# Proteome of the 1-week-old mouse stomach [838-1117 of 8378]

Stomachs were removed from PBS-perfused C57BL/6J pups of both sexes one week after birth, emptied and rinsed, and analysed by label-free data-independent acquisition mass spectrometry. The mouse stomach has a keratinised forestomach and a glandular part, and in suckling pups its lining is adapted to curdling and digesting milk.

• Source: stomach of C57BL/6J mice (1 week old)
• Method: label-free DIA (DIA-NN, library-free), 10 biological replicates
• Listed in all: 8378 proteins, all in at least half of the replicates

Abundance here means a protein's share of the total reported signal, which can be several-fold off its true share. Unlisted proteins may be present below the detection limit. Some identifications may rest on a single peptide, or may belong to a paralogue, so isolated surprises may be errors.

| Gene | Protein name | Abundance (%) | Detected in |
| --- | --- | --- | --- |
| Snx12 | Sorting nexin-12 | 0.015 | 10/10 |
| Ifitm3 | Interferon-induced transmembrane protein 3 | 0.015 | 10/10 |
| Sars1 | Serine--tRNA ligase, cytoplasmic | 0.015 | 10/10 |
| Ighg2c | Immunoglobulin heavy constant gamma 2C | 0.015 | 10/10 |
| Ech1 | Delta(3,5)-Delta(2,4)-dienoyl-CoA isomerase, mitochondrial | 0.015 | 10/10 |
| Rtn3 | Reticulon-3 | 0.015 | 10/10 |
| Lama4 | Laminin subunit alpha-4 | 0.015 | 10/10 |
| Psmb3 | Proteasome subunit beta type-3 | 0.014 | 10/10 |
| Ddx17 | Probable ATP-dependent RNA helicase DDX17 | 0.014 | 10/10 |
| Col12a1 | Collagen alpha-1(XII) chain | 0.014 | 10/10 |
| Sec23a | Protein transport protein Sec23A | 0.014 | 10/10 |
| Otub1 | Ubiquitin thioesterase OTUB1 | 0.014 | 10/10 |
| Acin1 | Apoptotic chromatin condensation inducer in the nucleus | 0.014 | 10/10 |
| Cxcl15 | C-X-C motif chemokine 15 | 0.014 | 10/10 |
| Atp6v1a | V-type proton ATPase catalytic subunit A | 0.014 | 10/10 |
| Stom | Stomatin | 0.014 | 10/10 |
| Atp1b3 | Sodium/potassium-transporting ATPase subunit beta-3 | 0.014 | 10/10 |
| Acsl1 | Long-chain-fatty-acid--CoA ligase 1 | 0.014 | 10/10 |
| Eif4b | Eukaryotic translation initiation factor 4B | 0.014 | 10/10 |
| Akr1c13 | Aldo-keto reductase family 1 member C13 | 0.014 | 10/10 |
| Asns | Asparagine synthetase [glutamine-hydrolyzing] | 0.014 | 10/10 |
| Map4 | Microtubule-associated protein 4 | 0.014 | 10/10 |
| Gstm5 | Glutathione S-transferase Mu 5 | 0.014 | 10/10 |
| Adk | Adenosine kinase | 0.014 | 10/10 |
| Nnt | NAD(P) transhydrogenase, mitochondrial | 0.014 | 10/10 |
| Alad | Delta-aminolevulinic acid dehydratase | 0.014 | 10/10 |
| Ighg2b | Immunoglobulin heavy constant gamma 2B | 0.014 | 10/10 |
| Lima1 | LIM domain and actin-binding protein 1 | 0.014 | 10/10 |
| Atp12a | Potassium-transporting ATPase alpha chain 2 | 0.014 | 9/10 |
| Tspan8 | Tetraspanin-8 | 0.014 | 10/10 |
| Aldoart2 | Fructose-bisphosphate aldolase | 0.014 | 8/10 |
| Eif3e | Eukaryotic translation initiation factor 3 subunit E | 0.014 | 10/10 |
| Tacc1 | Transforming acidic coiled-coil-containing protein 1 | 0.014 | 10/10 |
| Gm2a | Ganglioside GM2 activator | 0.014 | 10/10 |
| Fscn1 | Fascin | 0.014 | 10/10 |
| Aco1 | Cytoplasmic aconitate hydratase | 0.014 | 10/10 |
| Cyfip1 | Cytoplasmic FMR1-interacting protein 1 | 0.014 | 10/10 |
| Psmb5 | Proteasome subunit beta type-5 | 0.014 | 10/10 |
| Eif3b | Eukaryotic translation initiation factor 3 subunit B | 0.014 | 10/10 |
| Cox7c | Cytochrome c oxidase subunit 7C, mitochondrial | 0.014 | 10/10 |
| Pnp | Purine nucleoside phosphorylase | 0.014 | 10/10 |
| Dnm2 | Dynamin-2 | 0.014 | 10/10 |
| Cyp2s1 | Cytochrome P450 2S1 | 0.014 | 10/10 |
| Hsd17b4 | Peroxisomal multifunctional enzyme type 2 | 0.014 | 10/10 |
| Ndufa9 | NADH dehydrogenase [ubiquinone] 1 alpha subcomplex subunit 9, mitochondrial | 0.014 | 10/10 |
| Vars1 | Valine--tRNA ligase | 0.014 | 10/10 |
| Vamp3 | Vesicle-associated membrane protein 3 | 0.014 | 10/10 |
| S100a16 | Protein S100-A16 | 0.014 | 10/10 |
| Mlec | Malectin | 0.014 | 10/10 |
| Dad1 | Dolichyl-diphosphooligosaccharide--protein glycosyltransferase subunit DAD1 | 0.014 | 10/10 |
| Ap2m1 | AP-2 complex subunit mu | 0.014 | 10/10 |
| B2m | Beta-2-microglobulin | 0.014 | 10/10 |
| Ugdh | UDP-glucose 6-dehydrogenase | 0.014 | 10/10 |
| Fasn | Fatty acid synthase | 0.014 | 10/10 |
| Reg1 | Lithostathine-1 | 0.014 | 6/10 |
| Ndufb9 | NADH dehydrogenase [ubiquinone] 1 beta subcomplex subunit 9 | 0.014 | 10/10 |
| Mgst3 | Glutathione S-transferase 3, mitochondrial | 0.014 | 10/10 |
| Hmgcs1 | Hydroxymethylglutaryl-CoA synthase, cytoplasmic | 0.014 | 10/10 |
| Lta4h | Leukotriene A-4 hydrolase | 0.014 | 10/10 |
| Snx2 | Sorting nexin-2 | 0.014 | 10/10 |
| Cpne3 | Copine-3 | 0.014 | 10/10 |
| Lypd5 | Ly6/PLAUR domain-containing protein 5 | 0.014 | 10/10 |
| Septin9 | Septin-9 | 0.014 | 10/10 |
| Aldh9a1 | 4-trimethylaminobutyraldehyde dehydrogenase | 0.014 | 10/10 |
| Psmc4 | 26S proteasome regulatory subunit 6B | 0.013 | 10/10 |
| Spr | Sepiapterin reductase | 0.013 | 10/10 |
| Camk2d | Calcium/calmodulin-dependent protein kinase type II subunit delta | 0.013 | 10/10 |
| Cyp2c65 | Cytochrome P450, family 2, subfamily c, polypeptide 65 | 0.013 | 10/10 |
| Rab6a | Ras-related protein Rab-6A | 0.013 | 10/10 |
| Prkar1a | cAMP-dependent protein kinase type I-alpha regulatory subunit | 0.013 | 10/10 |
| Nars1 | Asparagine--tRNA ligase, cytoplasmic | 0.013 | 10/10 |
| Jup | Junction plakoglobin | 0.013 | 10/10 |
| Aprt | Adenine phosphoribosyltransferase | 0.013 | 10/10 |
| Tmed2 | Transmembrane emp24 domain-containing protein 2 | 0.013 | 10/10 |
| Cblif | Cobalamin binding intrinsic factor | 0.013 | 10/10 |
| Lap3 | Cytosol aminopeptidase | 0.013 | 10/10 |
| Sf3b2 | Splicing factor 3B subunit 2 | 0.013 | 10/10 |
| Sf3a1 | Splicing factor 3A subunit 1 | 0.013 | 10/10 |
| Prmt1 | Protein arginine N-methyltransferase 1 | 0.013 | 10/10 |
| Sf3b3 | Splicing factor 3B subunit 3 | 0.013 | 10/10 |
| Mthfd1 | C-1-tetrahydrofolate synthase, cytoplasmic | 0.013 | 10/10 |
| Ptbp2 | Polypyrimidine tract-binding protein 2 | 0.013 | 10/10 |
| Acot7 | Cytosolic acyl coenzyme A thioester hydrolase | 0.013 | 10/10 |
| Erh | Enhancer of rudimentary homolog | 0.013 | 10/10 |
| Pdlim1 | PDZ and LIM domain protein 1 | 0.013 | 10/10 |
| Tomm20 | Mitochondrial import receptor subunit TOM20 homolog | 0.013 | 10/10 |
| Cbx5 | Chromobox protein homolog 5 | 0.013 | 10/10 |
| Ndufs7 | NADH dehydrogenase [ubiquinone] iron-sulfur protein 7, mitochondrial | 0.013 | 10/10 |
| Chmp4b | Charged multivesicular body protein 4b | 0.013 | 10/10 |
| Shmt2 | Serine hydroxymethyltransferase, mitochondrial | 0.013 | 10/10 |
| Atp2b4 | Plasma membrane calcium-transporting ATPase 4 | 0.013 | 10/10 |
| Kif13a | Kinesin-like protein KIF13A | 0.013 | 10/10 |
| Dnaja2 | DnaJ homolog subfamily A member 2 | 0.013 | 10/10 |
| Nol12 | Nucleolar protein 12 | 0.013 | 10/10 |
| Pycr2 | Pyrroline-5-carboxylate reductase 2 | 0.013 | 10/10 |
| Ndufa10 | NADH dehydrogenase [ubiquinone] 1 alpha subcomplex subunit 10, mitochondrial | 0.013 | 10/10 |
| Ltbp4 | Latent-transforming growth factor beta-binding protein 4 | 0.013 | 10/10 |
| Rbp1 | Retinol-binding protein 1 | 0.013 | 10/10 |
| Ddah2 | Putative hydrolase DDAH2 | 0.013 | 10/10 |
| Fbn2 | Fibrillin-2 | 0.013 | 10/10 |
| Eif6 | Eukaryotic translation initiation factor 6 | 0.013 | 10/10 |
| Gsta3 | Glutathione S-transferase A3 | 0.013 | 10/10 |
| Nap1l4 | Nucleosome assembly protein 1-like 4 | 0.013 | 10/10 |
| Nutf2 | Nuclear transport factor 2 | 0.013 | 10/10 |
| Timm13 | Mitochondrial import inner membrane translocase subunit Tim13 | 0.013 | 10/10 |
| Spcs2 | Signal peptidase complex subunit 2 | 0.013 | 10/10 |
| Niban1 | Protein Niban 1 | 0.013 | 10/10 |
| Bcap31 | B-cell receptor-associated protein 31 | 0.013 | 10/10 |
| Sfxn3 | Sideroflexin-3 | 0.013 | 10/10 |
| S100a10 | Protein S100-A10 | 0.013 | 10/10 |
| Gatd3 | Glutamine amidotransferase-like class 1 domain-containing protein 3, mitochondrial | 0.013 | 10/10 |
| Cad | Multifunctional protein CAD | 0.013 | 10/10 |
| Cd9 | CD9 antigen | 0.013 | 10/10 |
| Manf | Mesencephalic astrocyte-derived neurotrophic factor | 0.013 | 10/10 |
| Prep | Prolyl endopeptidase | 0.013 | 10/10 |
| Akap12 | A-kinase anchor protein 12 | 0.013 | 10/10 |
| Pdcd6ip | Programmed cell death 6-interacting protein | 0.013 | 10/10 |
| Ubr5 | E3 ubiquitin-protein ligase UBR5 | 0.013 | 10/10 |
| Api5 | Apoptosis inhibitor 5 | 0.013 | 10/10 |
| Psmc2 | 26S proteasome regulatory subunit 7 | 0.013 | 10/10 |
| Cndp2 | Cytosolic non-specific dipeptidase | 0.013 | 10/10 |
| Capza1 | F-actin-capping protein subunit alpha-1 | 0.013 | 10/10 |
| Psmd14 | 26S proteasome non-ATPase regulatory subunit 14 | 0.013 | 10/10 |
| Arl6ip5 | PRA1 family protein 3 | 0.013 | 10/10 |
| Ndufv2 | NADH dehydrogenase [ubiquinone] flavoprotein 2, mitochondrial | 0.013 | 10/10 |
| Aldh3a2 | Aldehyde dehydrogenase family 3 member A2 | 0.013 | 10/10 |
| Rnps1 | RNA-binding protein with serine-rich domain 1 | 0.013 | 10/10 |
| Susd2 | Sushi domain-containing protein 2 | 0.013 | 10/10 |
| Sh3gl1 | Endophilin-A2 | 0.013 | 10/10 |
| Krt14 | Keratin, type I cytoskeletal 14 | 0.013 | 10/10 |
| Raly | RNA-binding protein Raly | 0.013 | 10/10 |
| Chchd2 | Coiled-coil-helix-coiled-coil-helix domain-containing protein 2 | 0.013 | 10/10 |
| Pycr3 | Pyrroline-5-carboxylate reductase 3 | 0.013 | 10/10 |
| Pls3 | Plastin-3 | 0.012 | 10/10 |
| Dynll1 | Dynein light chain 1, cytoplasmic | 0.012 | 10/10 |
| Tm9sf3 | Transmembrane 9 superfamily member 3 | 0.012 | 10/10 |
| Serpinb1a | Leukocyte elastase inhibitor A | 0.012 | 10/10 |
| Fkbp4 | Peptidyl-prolyl cis-trans isomerase FKBP4 | 0.012 | 10/10 |
| S100a14 | Protein S100-A14 | 0.012 | 10/10 |
| Ppp3ca | Protein phosphatase 3 catalytic subunit alpha | 0.012 | 10/10 |
| Psmd13 | 26S proteasome non-ATPase regulatory subunit 13 | 0.012 | 10/10 |
| Idh3g | Isocitrate dehydrogenase [NAD] subunit gamma 1, mitochondrial | 0.012 | 10/10 |
| Mat2a | S-adenosylmethionine synthase isoform type-2 | 0.012 | 10/10 |
| Erlin2 | Erlin-2 | 0.012 | 10/10 |
| Pcbd1 | Pterin-4-alpha-carbinolamine dehydratase | 0.012 | 10/10 |
| Rbmxl1 | RNA binding motif protein, X-linked-like-1 | 0.012 | 10/10 |
| Bsg | Basigin | 0.012 | 10/10 |
| Eprs1 | Bifunctional glutamate/proline--tRNA ligase | 0.012 | 10/10 |
| Ada | Adenosine deaminase | 0.012 | 10/10 |
| Ppa1 | Inorganic pyrophosphatase | 0.012 | 10/10 |
| Sub1 | Activated RNA polymerase II transcriptional coactivator p15 | 0.012 | 10/10 |
| Sec11a | Signal peptidase complex catalytic subunit SEC11A | 0.012 | 10/10 |
| Naga | Alpha-N-acetylgalactosaminidase | 0.012 | 10/10 |
| Ccdc71 | Coiled-coil domain-containing protein 71 | 0.012 | 9/10 |
| Ugp2 | UTP--glucose-1-phosphate uridylyltransferase | 0.012 | 10/10 |
| Aox4 | Aldehyde oxidase 4 | 0.012 | 10/10 |
| Tppp3 | Tubulin polymerization-promoting protein family member 3 | 0.012 | 10/10 |
| Eif2s2 | Eukaryotic translation initiation factor 2 subunit 2 | 0.012 | 10/10 |
| U2af2 | Splicing factor U2AF 65 kDa subunit | 0.012 | 10/10 |
| Ostc | Oligosaccharyltransferase complex subunit OSTC | 0.012 | 10/10 |
| 2210010C04Rik | RIKEN cDNA 2210010C04 gene | 0.012 | 10/10 |
| Psme2 | Proteasome activator complex subunit 2 | 0.012 | 10/10 |
| Sorbs2 | Sorbin and SH3 domain-containing protein 2 | 0.012 | 10/10 |
| Glod4 | Glyoxalase domain-containing protein 4 | 0.012 | 10/10 |
| Bzw1 | eIF5-mimic protein 2 | 0.012 | 10/10 |
| Serpina1c | Alpha-1-antitrypsin 1-3 | 0.012 | 10/10 |
| Cltb | Clathrin light chain B | 0.012 | 10/10 |
| Acp1 | Low molecular weight phosphotyrosine protein phosphatase | 0.012 | 10/10 |
| Sod2 | Superoxide dismutase [Mn], mitochondrial | 0.012 | 10/10 |
| Ybx3 | Y-box-binding protein 3 | 0.012 | 10/10 |
| Tubb2b | Tubulin beta-2B chain | 0.012 | 10/10 |
| Macroh2a2 | Core histone macro-H2A.2 | 0.012 | 10/10 |
| Nucb1 | Nucleobindin-1 | 0.012 | 10/10 |
| Slc25a1 | Tricarboxylate transport protein, mitochondrial | 0.012 | 10/10 |
| Try10 | Trypsin 10 | 0.012 | 10/10 |
| Hm13 | Signal peptide peptidase | 0.012 | 10/10 |
| Llgl1 | Lethal(2) giant larvae protein homolog 1 | 0.012 | 10/10 |
| Mtpn | Myotrophin | 0.012 | 10/10 |
| Clu | Clusterin | 0.012 | 10/10 |
| Thop1 | Thimet oligopeptidase | 0.012 | 10/10 |
| Pfkl | ATP-dependent 6-phosphofructokinase, liver type | 0.012 | 10/10 |
| Snrpa | U1 small nuclear ribonucleoprotein A | 0.012 | 10/10 |
| Ift172 | Intraflagellar transport protein 172 homolog | 0.012 | 10/10 |
| Psat1 | Phosphoserine aminotransferase | 0.012 | 10/10 |
| Tpd52 | Tumor protein D52 | 0.012 | 10/10 |
| Eif3k | Eukaryotic translation initiation factor 3 subunit K | 0.012 | 10/10 |
| Ddx6 | Probable ATP-dependent RNA helicase DDX6 | 0.012 | 10/10 |
| Cnpy2 | Protein canopy homolog 2 | 0.012 | 10/10 |
| Lsm4 | U6 snRNA-associated Sm-like protein LSm4 | 0.012 | 10/10 |
| Mapk3 | Mitogen-activated protein kinase 3 | 0.012 | 10/10 |
| Elob | Elongin-B | 0.012 | 10/10 |
| Srsf5 | Serine/arginine-rich splicing factor 5 | 0.012 | 10/10 |
| Mtch2 | Mitochondrial carrier homolog 2 | 0.012 | 10/10 |
| Ephb6 | Ephrin type-B receptor 6 | 0.012 | 10/10 |
| Spcs3 | Signal peptidase complex subunit 3 | 0.012 | 10/10 |
| Ube2m | NEDD8-conjugating enzyme Ubc12 | 0.012 | 10/10 |
| Mbnl2 | Muscleblind-like protein 2 | 0.012 | 10/10 |
| Acad9 | Complex I assembly factor ACAD9, mitochondrial | 0.012 | 10/10 |
| Cspg4 | Chondroitin sulfate proteoglycan 4 | 0.012 | 10/10 |
| Pcyox1 | Prenylcysteine oxidase 1 | 0.012 | 10/10 |
| Cdc37 | Hsp90 co-chaperone Cdc37 | 0.012 | 10/10 |
| Umps | Uridine 5'-monophosphate synthase | 0.012 | 10/10 |
| Ddb1 | DNA damage-binding protein 1 | 0.012 | 10/10 |
| Prps2 | Ribose-phosphate pyrophosphokinase 2 | 0.012 | 10/10 |
| Clic6 | Chloride intracellular channel protein 6 | 0.012 | 10/10 |
| Idh3b | Isocitrate dehydrogenase | 0.012 | 10/10 |
| Clic4 | Chloride intracellular channel protein 4 | 0.012 | 10/10 |
| Fdps | Farnesyl pyrophosphate synthase | 0.012 | 10/10 |
| Ryr1 | Ryanodine receptor 1 | 0.012 | 10/10 |
| Gdi1 | Rab GDP dissociation inhibitor alpha | 0.012 | 10/10 |
| Cdh1 | Cadherin-1 | 0.012 | 10/10 |
| Sap18 | Histone deacetylase complex subunit SAP18 | 0.012 | 10/10 |
| Gnai3 | Guanine nucleotide-binding protein G(i) subunit alpha-3 | 0.012 | 10/10 |
| Lbr | Delta(14)-sterol reductase LBR | 0.012 | 10/10 |
| Eif4g1 | Eukaryotic translation initiation factor 4 gamma 1 | 0.012 | 10/10 |
| Ndufa8 | NADH dehydrogenase [ubiquinone] 1 alpha subcomplex subunit 8 | 0.012 | 10/10 |
| Hip1r | Huntingtin-interacting protein 1-related protein | 0.012 | 10/10 |
| Sypl1 | Synaptophysin-like protein 1 | 0.011 | 10/10 |
| Ahnak2 | AHNAK nucleoprotein 2 | 0.011 | 10/10 |
| Rars1 | Arginine--tRNA ligase, cytoplasmic | 0.011 | 10/10 |
| Tomm22 | Mitochondrial import receptor subunit TOM22 homolog | 0.011 | 10/10 |
| Ndufb5 | NADH dehydrogenase [ubiquinone] 1 beta subcomplex subunit 5, mitochondrial | 0.011 | 10/10 |
| Rab1b | Ras-related protein Rab-1B | 0.011 | 10/10 |
| Nudt21 | Cleavage and polyadenylation specificity factor subunit 5 | 0.011 | 10/10 |
| Bub3 | Mitotic checkpoint protein BUB3 | 0.011 | 10/10 |
| Mfap5 | Microfibrillar-associated protein 5 | 0.011 | 10/10 |
| Synpo2 | Synaptopodin-2 | 0.011 | 10/10 |
| Gpd2 | Glycerol-3-phosphate dehydrogenase, mitochondrial | 0.011 | 10/10 |
| Ppp1r12a | Protein phosphatase 1 regulatory subunit 12A | 0.011 | 10/10 |
| Sdhc | Succinate dehydrogenase cytochrome b560 subunit, mitochondrial | 0.011 | 10/10 |
| Xpo1 | Exportin-1 | 0.011 | 10/10 |
| Rab3d | Ras-related protein Rab-3D | 0.011 | 10/10 |
| RTRAF | RNA transcription, translation and transport factor protein | 0.011 | 10/10 |
| Psmd7 | 26S proteasome non-ATPase regulatory subunit 7 | 0.011 | 10/10 |
| Pycard | Apoptosis-associated speck-like protein containing a CARD | 0.011 | 10/10 |
| Dnpep | Aspartyl aminopeptidase | 0.011 | 10/10 |
| H1-3 | Histone H1.3 | 0.011 | 10/10 |
| U2af1 | Splicing factor U2AF 35 kDa subunit | 0.011 | 10/10 |
| Capn1 | Calpain-1 catalytic subunit | 0.011 | 10/10 |
| Pgm1 | Phosphoglucomutase-1 | 0.011 | 10/10 |
| Nap1l1 | Nucleosome assembly protein 1-like 1 | 0.011 | 10/10 |
| Sarnp | SAP domain-containing ribonucleoprotein | 0.011 | 10/10 |
| Kdm1a | Lysine-specific histone demethylase 1A | 0.011 | 10/10 |
| Zyx | Zyxin | 0.011 | 10/10 |
| Atp6v1b2 | V-type proton ATPase subunit B, brain isoform | 0.011 | 10/10 |
| Krt20 | Keratin, type I cytoskeletal 20 | 0.011 | 10/10 |
| Ola1 | Obg-like ATPase 1 | 0.011 | 10/10 |
| Ndufb2 | NADH dehydrogenase [ubiquinone] 1 beta subcomplex subunit 2, mitochondrial | 0.011 | 7/10 |
| Mfap2 | Microfibrillar-associated protein 2 | 0.011 | 10/10 |
| Rpl39 | Large ribosomal subunit protein eL39 | 0.011 | 10/10 |
| Tsc22d1 | TSC22 domain family protein 1 | 0.011 | 10/10 |
| Glrx3 | Glutaredoxin-3 | 0.011 | 10/10 |
| Vps4b | Vacuolar protein sorting-associated protein 4B | 0.011 | 10/10 |
| Epb41l2 | Band 4.1-like protein 2 | 0.011 | 10/10 |
| Wars1 | Tryptophan--tRNA ligase, cytoplasmic | 0.011 | 10/10 |
| Rras2 | Ras-related protein R-Ras2 | 0.011 | 10/10 |
| Pdgfc | Platelet-derived growth factor C | 0.011 | 8/10 |
| Plin3 | Perilipin-3 | 0.011 | 10/10 |
| Tra2b | Transformer-2 protein homolog beta | 0.011 | 10/10 |
| Map2k1 | Dual specificity mitogen-activated protein kinase kinase 1 | 0.011 | 10/10 |
| Ilf3 | Interleukin enhancer-binding factor 3 | 0.011 | 10/10 |
| Tars1 | Threonine--tRNA ligase 1, cytoplasmic | 0.011 | 10/10 |
| Trim56 | E3 ubiquitin-protein ligase TRIM56 | 0.011 | 10/10 |
| Ndufs4 | NADH dehydrogenase [ubiquinone] iron-sulfur protein 4, mitochondrial | 0.011 | 10/10 |
| Rps27l | Small ribosomal subunit protein eS27-like | 0.011 | 10/10 |
| Itih5 | Inter-alpha-trypsin inhibitor heavy chain H5 | 0.011 | 10/10 |
| Fubp3 | Far upstream element (FUSE)-binding protein 3 | 0.011 | 10/10 |
| Fam162a | Protein FAM162A | 0.011 | 10/10 |
| Tbc1d15 | TBC1 domain family member 15 | 0.011 | 10/10 |
| Ptbp3 | Polypyrimidine tract-binding protein 3 | 0.011 | 10/10 |
| Esyt1 | Extended synaptotagmin-1 | 0.011 | 10/10 |
| Ndufa7 | NADH dehydrogenase [ubiquinone] 1 alpha subcomplex subunit 7 | 0.011 | 10/10 |
| Qars1 | Glutamine--tRNA ligase | 0.011 | 10/10 |
| Smc2 | Structural maintenance of chromosomes protein 2 | 0.011 | 10/10 |
| Cd34 | Hematopoietic progenitor cell antigen CD34 | 0.011 | 10/10 |
| Gosr1 | Golgi SNAP receptor complex member 1 | 0.011 | 10/10 |
| Ubxn2b | UBX domain-containing protein 2B | 0.011 | 10/10 |
| Ndufb4 | NADH dehydrogenase [ubiquinone] 1 beta subcomplex subunit 4 | 0.011 | 10/10 |
| Eif3l | Eukaryotic translation initiation factor 3 subunit L | 0.011 | 10/10 |
| Dazap1 | DAZ-associated protein 1 | 0.011 | 10/10 |